## AAA domain-containing protein (A0A287V2I9), Hordeum vulgare

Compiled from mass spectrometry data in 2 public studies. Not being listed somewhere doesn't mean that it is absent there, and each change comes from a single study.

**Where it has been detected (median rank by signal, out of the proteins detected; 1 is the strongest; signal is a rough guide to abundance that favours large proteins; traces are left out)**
- root  no. 370 of 1900 (1 study)
- shoot  no. 360 of 1800 (1 study)
- root tip  no. 1400 of 3900 (1 study)

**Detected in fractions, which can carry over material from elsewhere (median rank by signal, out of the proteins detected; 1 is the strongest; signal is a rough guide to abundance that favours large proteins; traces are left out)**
- root tip, chromosome-depleted fraction  no. 770 of 4200 (1 study)